# 3'-O-Methylguanosine

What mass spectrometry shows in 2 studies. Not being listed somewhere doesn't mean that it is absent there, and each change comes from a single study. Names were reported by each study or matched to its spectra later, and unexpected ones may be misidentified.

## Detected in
* A549 cells (Homo sapiens); 1 study
* A549 cells (Homo sapiens with Rickettsia parkeri); 1 study

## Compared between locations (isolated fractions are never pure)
* Mus musculus | cerebellum vs cerebral cortex, both 16 weeks old | 1.6x higher (n=16)